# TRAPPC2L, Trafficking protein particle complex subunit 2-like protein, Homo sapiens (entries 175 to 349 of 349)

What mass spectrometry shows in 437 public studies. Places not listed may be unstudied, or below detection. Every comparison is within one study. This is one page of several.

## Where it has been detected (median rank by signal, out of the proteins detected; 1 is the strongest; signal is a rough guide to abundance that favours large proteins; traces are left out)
  prefrontal cortex | no. 4200 of 8500 (1 study)
  gingival fibroblasts (Homo sapiens with Human alphaherpesvirus 1) | no. 3300 of 5200 (1 study)
  HFFF2 cells (Homo sapiens with Human betaherpesvirus 5) | no. 3800 of 6800 (1 study)
  left ventricle | no. 3800 of 6700 (2 studies, 3600 to 4000)
  kidney | no. 3700 of 6400 (1 study)
  temporal cortex | no. 3400 of 5300 (1 study)
  U2OS cells | no. 3900 of 7100 (6 studies, 3400 to 4600)
  medulloblastoma | no. 4100 of 7700 (2 studies, 3400 to 4700)
  DLD-1 cells | no. 4400 of 8900 (3 studies, 2500 to 5500)
  SH-SY5Y cells | no. 4200 of 8000 (10 studies, middle half 3400 to 4500)
  NALM-6 cells | no. 4200 of 8100 (1 study)
  skin | no. 3400 of 5200 (1 study)
  HFFF-TERT fibroblasts | no. 3900 of 6900 (2 studies, 3400 to 4300)
  iPSC-derived midbrain progenitor cells | no. 3800 of 6700 (1 study)
  bone marrow mesenchymal stem cells | no. 3900 of 7100 (1 study)
  pluripotent stem cells | no. 3500 of 5600 (1 study)
  AsPC-1 cells | no. 3900 of 6700 (1 study)
  TIG-3 cells | no. 3900 of 6700 (1 study)
  liver metastasis | no. 4000 of 7000 (1 study)
  MDA-MB-231 cells | no. 4000 of 7000 (7 studies, 2800 to 5900)
  osteoblasts | no. 4000 of 7100 (1 study)
  thoracic aorta | no. 3900 of 6800 (1 study)
  HFFF-TERT fibroblasts (Homo sapiens with Vaccinia virus) | no. 4000 of 6900 (2 studies, 3500 to 4400)
  HaCaT cells | no. 4300 of 8100 (2 studies)
  pancreatic tumor | no. 4300 of 8200 (2 studies, 3800 to 4900)
  iPSC-derived astrocytes | no. 4000 of 6900 (2 studies, 3400 to 4600)
  differentiated neural progenitor cells | no. 3700 of 5900 (1 study)
  transplanted colon organoids | no. 3900 of 6700 (1 study)
  induced pluripotent stem cells | no. 4200 of 7800 (9 studies, middle half 3400 to 4800)
  A673 cells | no. 3800 of 6300 (1 study)
  SW620 cells | no. 4000 of 6800 (3 studies, 2700 to 4500)
  naive T cells | no. 3600 of 5400 (1 study)
  MEG-01 cells | no. 4200 of 7300 (2 studies, 4000 to 4300)
  TT cells | no. 4400 of 8100 (1 study)
  AGS cells | no. 3500 of 5300 (3 studies, 3300 to 3700)
  testis | no. 3700 of 5700 (1 study)
  QBI-293 cells | no. 4100 of 7000 (1 study)
  brain microvascular endothelial cells | no. 3900 of 6300 (2 studies, 3400 to 4500)
  colon | no. 3800 of 5800 (2 studies, 3200 to 4400)
  jejunal enterocytes | no. 3900 of 6200 (1 study)
  HFFF2 cells | no. 4100 of 6700 (1 study)
  ARPE-19 cells | no. 4500 of 8300 (1 study)
  colon organoids | no. 4300 of 7500 (1 study)
  Huh7 cells | no. 4400 of 7600 (7 studies, 3500 to 6600)
  Huh7 cells (Homo sapiens with Severe acute respiratory syndrome coronavirus 2) | no. 4400 of 7600 (1 study)
  iPSC-derived cardiomyocytes | no. 4700 of 8600 (2 studies, 2900 to 6600)
  iPSC-derived cardiac cells | no. 4200 of 6800 (1 study)
  kidney tubulointerstitium | no. 4200 of 6800 (1 study)
  A549 cells | no. 4400 of 7400 (16 studies, middle half 3100 to 4900)
  cerebral organoids | no. 4400 of 7500 (3 studies, 3500 to 5400)
  KM12L4a cells | no. 3800 of 5600 (1 study)
  A549 cells (Homo sapiens with Influenza A virus) | no. 4800 of 8800 (2 studies, 4700 to 5000)
  osteosarcoma cells | no. 4400 of 7100 (1 study)
  prostate cancer cells | no. 4800 of 8400 (2 studies, 4200 to 5300)
  hippocampal graft (Homo sapiens with Mus musculus) | no. 4600 of 7600 (1 study)
  stem cell-derived cerebral organoids | no. 3900 of 5600 (1 study)
  ovarian clear cell carcinoma cells | no. 4100 of 6100 (1 study)
  DAOY cells | no. 4400 of 7000 (1 study)
  IMR-90 cells | no. 4500 of 7500 (1 study)
  NCI-H660 cells | no. 5100 of 9500 (1 study)
  medulloblastoma tumor | no. 4800 of 8300 (1 study)
  TEX cells | no. 4300 of 6800 (1 study)
  SNU-C5 cells (Homo sapiens with Escherichia coli) | no. 5100 of 9100 (1 study)
  BT-549 cells | no. 4400 of 7000 (3 studies, 2400 to 4500)
  SEM cells | no. 4800 of 8100 (1 study)
  HPAC cells | no. 4200 of 6100 (1 study)
  LNCaP cells | no. 4300 of 6600 (3 studies, 4000 to 5000)
  SNU-C5 cells | no. 4800 of 8000 (1 study)
  mesenchymal stem cells | no. 4600 of 7500 (1 study)
  mesangial cells | no. 4400 of 6800 (1 study)
  H441 cells | no. 4700 of 7700 (2 studies, 4200 to 5200)
  MD55A3 cells | no. 4700 of 7700 (1 study)
  giant cell tumor of bone cells | no. 4500 of 7000 (1 study)
  ovarian tumor | no. 5100 of 8900 (1 study)
  BJ-5ta cells | no. 4300 of 6400 (1 study)
  A549-ACE2 cells | no. 4300 of 6300 (1 study)
  pancreas | no. 4300 of 6200 (1 study)
  CD4+ T cells | no. 4800 of 7700 (2 studies, 4300 to 5300)
  organotypic epidermis | no. 4500 of 6700 (1 study)
  RCC4 cells | no. 4400 of 6300 (1 study)
  HEK293 Flp-In cells | no. 5000 of 8400 (1 study)
  A549-hACE2 cells (Homo sapiens with Severe acute respiratory syndrome coronavirus 2) | no. 4500 of 6700 (1 study)
  iPSC-derived astrocytes (Homo sapiens with JC polyomavirus) | no. 4800 of 7600 (1 study)
  A549-hACE2 cells | no. 4500 of 6700 (1 study)
  A-498 cells | no. 4800 of 7400 (1 study)
  MCF7 and T47D cells | no. 4800 of 7400 (1 study)
  Ishikawa cells | no. 4600 of 6800 (1 study)
  cholangiocytes | no. 4800 of 7500 (1 study)
  U1 cells (Homo sapiens with Human immunodeficiency virus 1) | no. 4500 of 6400 (1 study)
  iPSC-derived retinal pigment epithelium | no. 4900 of 7600 (1 study)
  pancreatic neuroendocrine neoplasm | no. 4700 of 7000 (1 study)
  LS180 cells | no. 5900 of 11000 (1 study)
  MAST109 cells | no. 5300 of 8700 (1 study)
  KM12 cells | no. 4700 of 6700 (1 study)
  LM2 cells | no. 4800 of 7100 (1 study)
  HFFF-TERT fibroblasts (Homo sapiens with human cytomegalovirus) | no. 4900 of 7300 (1 study)
  T-REx-293 cells | no. 5500 of 8900 (1 study)
  cultured breast cell line | no. 4800 of 6900 (1 study)
  GSC456 glioblastoma stem cells | no. 4900 of 7000 (1 study)
  NCI-H1568 cells | no. 4900 of 7200 (1 study)
  Mast97 cells | no. 5600 of 8700 (1 study)
  cultured cancer cells | no. 5400 of 8300 (1 study)
  T-ALL cells | no. 5200 of 7500 (1 study)
  HFFF-TERT fibroblasts (Homo sapiens with Human betaherpesvirus 5) | no. 5400 of 7800 (1 study)
  iPSC-derived neural cells | no. 5600 of 8300 (1 study)
  head and neck squamous cell carcinoma tumor | no. 5900 of 9200 (1 study)
  1321N1 cells | no. 6400 of 11000 (1 study)
  D283 Med cells | no. 6200 of 9600 (1 study)
  KCNR cells | no. 6000 of 8700 (1 study)
  kidney tubular epithelial cells | no. 6200 of 9200 (1 study)
  PSN1 cells | no. 6200 of 8900 (1 study)
  SK-MEL-28 cells | no. 7000 of 11000 (1 study)

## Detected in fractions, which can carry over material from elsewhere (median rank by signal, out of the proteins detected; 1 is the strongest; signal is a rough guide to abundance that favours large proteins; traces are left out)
  A549 cells, early endosomes (Homo sapiens with Influenza A virus) | no. 2100 of 7400 (1 study)
  engineered vascular tissue, ECM-enriched extract (guanidine) | no. 2200 of 7800 (1 study)
  IMR-90 cells, insoluble fraction | no. 2100 of 7300 (1 study)

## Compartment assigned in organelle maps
  cytosol | NCI-H1568 cells, NCI-H2009 cells, SGBS preadipocytes
  cytosol, including cytoskeleton | HCC827 cells, MCF7 cells

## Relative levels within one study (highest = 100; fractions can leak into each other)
  SK-MEL-1 cells 100, SH-4 cells 90, G-361 cells 70, SK-MEL-3 cells 62, down to RPMI-7951 cells 41
  TT cells 100, COR-L24 cells 34, SU.86.86 cells 6, KYSE-270 cells 4
  HEK293T cells 100, Jurkat cells 77, SK-N-AS cells 42, CAL-33 cells 30
  PH5CH hepatocytes 100, HLF cells 95, HepG2 cells 94, HuH-1 cells 84, down to Hep3B cells 42
  MCF7 cells 100, Jurkat cells 89, NCI-H1975 cells 87, BLM cells 81, down to K562 cells 37
  Panc 10.05 cells 100, SW1990 cells 98, AsPC-1 cells 78, HPAC cells 56, down to MIA PaCa-2 cells 16
  PH5CM-LTb1 cells 100, PH5CH cells 99, HLF cells 95, HepG2 cells 94, down to Hep3B cells 42
  fractions of HEK293T cells: whole 100, microsomes 70, REEP5-positive ER membrane vesicles 28
  fractions of HEK293T cells: whole 100, microsomes 73, SEC61b-positive ER membrane vesicles 39

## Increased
  cortical organoids (IDMA medium) vs undifferentiated iPSCs, in 10-week cortical organoids differentiated from human induced pluripotent stem cells vs human induced pluripotent stem cells (UCLiOO017-A-1 line): 1.6x (n=3)
  MG132 vs DMSO in complete medium, in human HEK293T cells: 1.9x (n=4)
  MG132 vs DMSO in cysteine-free medium, in human HEK293T cells: 3.7x (n=4)
  hydrogen peroxide (2 h, lysed 24 h later) vs untreated, in proliferative early-passage human IMR90 lung fibroblasts: 1.6x (n=3)
  IGF1 supplementation vs none, day 3 of differentiation, in primary human myotubes differentiated in culture from skeletal muscle myoblasts in serum-free medium: 1.7x (n=4)
  500 nM decitabine vs untreated, in human SKOV3-IP1 ovarian cancer cells: 2x (n=3)

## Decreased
  PR8 wild-type influenza A virus infection vs mock, in human A549 cells: quantified only in mock (n=6)
  A. baumannii outer membrane vesicles (100 μg/ml, 3 h) vs PBS, in human A549 lung epithelial cells: 1.4x (n=5)
  cysteine vs untreated, in human cultured cells: 1.7x (n=3)
  embryoid bodies vs iPSCs, in embryoid bodies differentiated from human hi12 iPSCs vs human hi12 induced pluripotent stem cells: 1.3x (n=3)
  orthochromatic stage vs polychromatophilic stage, in FACS-sorted erythroid cells from in vitro differentiation of human CD34+ hematopoietic stem and progenitor cells: 1.8x (n=4)
  day 60 vs day 5 of maturation, cTnC D65A mutant, in human iPSC-derived cardiomyocytes: 2.3x (n=3)
  day 17 of differentiation vs day 0, in human induced pluripotent stem cells differentiated into keratinocytes in culture: 1.6x (n=5)
  day 7 of neuronal differentiation vs undifferentiated iPSCs, in human KOLF2.1J iPSCs differentiated into neurons in culture: 1.6x (n=5)
  day 10 of neuronal differentiation vs undifferentiated iPSCs, in human KOLF2.1J iPSCs differentiated into neurons in culture: 2.5x (n=5)
  day 14 of neuronal differentiation vs undifferentiated iPSCs, in human KOLF2.1J iPSCs differentiated into neurons in culture: 3.5x (n=5)
  day 21 of neuronal differentiation vs undifferentiated iPSCs, in human KOLF2.1J iPSCs differentiated into neurons in culture: 2.6x (n=5)
  day 28 of neuronal differentiation vs undifferentiated iPSCs, in human KOLF2.1J iPSCs differentiated into neurons in culture: 1.9x (n=5)
  day 4 of differentiation vs day 0 iPSCs, in human Ff-I01 iPSCs differentiated into hepatocyte-like cells in 2D culture: 1.4x (n=2)
  day 7 of differentiation vs day 0 iPSCs, in human Ff-I01 iPSCs differentiated into hepatocyte-like cells in 2D culture: 1.7x (n=3)
  day 9 of differentiation vs day 0 iPSCs, in human Ff-I01 iPSCs differentiated into hepatocyte-like cells in 2D culture: 1.6x (n=3)
  day 11 of differentiation vs day 0 iPSCs, in human Ff-I01 iPSCs differentiated into hepatocyte-like cells in 2D culture: 1.7x (n=3); this study has 3 more such comparisons
  chronic BRAF-inhibitor resistant vs parental, both DMSO-treated, in human K029A melanoma cells: 1.7x (n=3)
  tamoxifen-resistant (TAMR) vs parental, both serum-starved and unstimulated, in human MCF7 breast cancer cells: 2x (n=3)
  long-term estrogen-deprived (LTED) cells in their own estrogen-free medium vs parental cells in normal medium, in human MCF7 breast cancer cells: 1.7x (n=3)
  tamoxifen-resistant (TAMR) cells with 4-hydroxytamoxifen vs parental cells in normal medium, in human MCF7 breast cancer cells: 1.6x (n=3)
  long-term estrogen deprivation vs parental regular medium, in human MCF7 breast cancer cells: 1.6x (n=3)
  CAF-induced MDSC vs immature dendritic cells, in monocyte-derived myeloid cells from healthy human blood donors: quantified only in Immature DC (n=3)
  500 nM brequinar (7 days) vs DMSO, in human PaTu-8902 pancreatic cancer cells: 1.5x (n=3)
  doxycycline-induced EWSR1-FLI1 knockdown vs untreated, in human RD-ES Ewing sarcoma cells with doxycycline-inducible EWSR1-FLI1 shRNA: 1.7x (n=3)
  day 3 vs day 0 of neuronal induction, 2D culture, in human ReNcell neural stem cells differentiated into neurons: 1.4x (n=2)
  palbociclib 6 days vs 2 days, in human RPE1 cells arrested in G1 with palbociclib: 1.3x (n=3)
  enlarged cells vs contact-inhibited cells, both in palbociclib for 6 days, in human RPE1 cells arrested in G1 with palbociclib: 1.4x (n=3)
  SW620 vs SW480 cells, in human SW620 colorectal adenocarcinoma cells vs human SW480 colorectal adenocarcinoma cells: 1.3x (n=3)

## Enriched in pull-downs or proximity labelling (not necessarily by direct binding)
  anti-PP1 pull-down vs control IgG, mock-infected, 4 h, in co-immunoprecipitates from human foreskin fibroblasts (HFF): quantified only in PP1 mock 4 h (n=3)
  anti-PP1 pull-down vs control IgG, mock-infected, 96 h, in co-immunoprecipitates from human foreskin fibroblasts (HFF): quantified only in PP1 mock 96 h (n=3)
  GFP-TRIB3 pull-down vs GFP alone, in anti-GFP pull-downs from human HEK293T cells transiently expressing GFP-fusion proteins: quantified only in TRIB3 WT (n=3)
  GFP-TRIB3 N-terminal deletion pull-down vs GFP alone, in anti-GFP pull-downs from human HEK293T cells transiently expressing GFP-fusion proteins: quantified only in TRIB3 dN (n=3)
  GFP-TRIB3 C-terminal deletion pull-down vs GFP alone, in anti-GFP pull-downs from human HEK293T cells transiently expressing GFP-fusion proteins: quantified only in TRIB3 dC (n=3)
  EV RNA-tagged pull-down vs control, 3 h co-incubation, in RNA-binding protein pull-downs from human Jurkat T cells co-incubated with EVs from RBE cells: 3.4x (n=3)
  MFN2 pull-down vs IgG control pull-down, in wild-type cells, in anti-MFN2 immunoprecipitations from human MShef11 embryonic stem cells vs anti-IgG control immunoprecipitations from human MShef11 embryonic stem cells: 2.5x (n=3)
  miniTurbo-mCherry-p62 proximity labelling vs mCherry-p62 without miniTurbo, in streptavidin pull-downs of biotinylated proteins from human RPE1 cells stably expressing mCherry-p62: 2.8x (n=4)

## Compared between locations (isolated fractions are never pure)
  late vs early endosomes, infected without amphotericin B, in Homo sapiens A549 cells: 1.6x lower (n=3)
  nucleus vs cytosol, resting cells, in Homo sapiens CD4+ T cells: 2.2x lower (n=3)
  membrane/organelle fraction vs cytosol, resting cells, in Homo sapiens CD4+ T cells: 2x lower (n=3)
  microsomes vs cell lysate, in human HEK293T cells expressing cleavable epitope-tagged REEP5: 1.5x lower (n=3)
  microsomes vs cell lysate, in human HEK293T cells expressing cleavable epitope-tagged SEC61b: 1.4x lower (n=3)
  nucleus vs whole cell input, in human neural stem cells: 1.8x lower (n=4)
  nucleus vs cytosol, in human neural stem cells: 1.8x lower (n=4)